# Bifunctional fucokinase/GDP-fucose pyrophosphorylase (FKGP) in Arabidopsis thaliana

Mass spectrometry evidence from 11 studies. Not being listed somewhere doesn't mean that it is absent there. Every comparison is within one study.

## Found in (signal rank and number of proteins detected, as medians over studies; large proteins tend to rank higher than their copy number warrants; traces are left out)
- seedling: no. 3000 of 5800 (5 studies, 2700 to 4000)
- root: no. 4200 of 7800 (2 studies, 4100 to 4400)
- whole plant: no. 4900 of 7700 (2 studies, 3100 to 6700)

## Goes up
- pNHP2 line vs wild type, in leaves of 28-day-old Arabidopsis thaliana plants: 1.9× (n=3)
- imbibed (48 h) vs after-ripened seeds, monosomal fraction, in seeds of Arabidopsis thaliana accession Col-0: 3.8× (n=3)
- imbibed (48 h) vs freshly harvested seeds, polysomal fraction, in seeds of Arabidopsis thaliana accession Col-0: 4.8× (n=3)
- nitrogen starvation vs control with nitrogen, in Arabidopsis thaliana Col-0 plants: 2× (n=4)
- carbon starvation vs control with carbon, in atg5 knockout, in Arabidopsis thaliana plants: 2.1× (n=4)

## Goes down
- Cvi-0 vs Col-0, imbibed seeds, monosomal fraction, in seeds of Arabidopsis thaliana accession Cvi-0 vs seeds of Arabidopsis thaliana accession Col-0: 3.8× (n=3)